Title: Oryctolagus cuniculus ACTA1 (Actin, alpha skeletal muscle)

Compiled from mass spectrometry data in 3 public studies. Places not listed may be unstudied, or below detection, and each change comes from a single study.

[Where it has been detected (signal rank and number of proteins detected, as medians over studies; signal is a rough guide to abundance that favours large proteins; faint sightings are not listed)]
heart left ventricle; rank 340 of 4300 (1 study)

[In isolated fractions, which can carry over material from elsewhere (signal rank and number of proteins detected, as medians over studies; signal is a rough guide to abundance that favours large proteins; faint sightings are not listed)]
brain, extracellular vesicles; rank 100 of 1600 (1 study)
blood serum, depleted of abundant proteins (Oryctolagus cuniculus with Schistosoma japonicum); rank 80 of 280 (1 study)
blood serum, depleted of abundant proteins; rank 84 of 310 (1 study)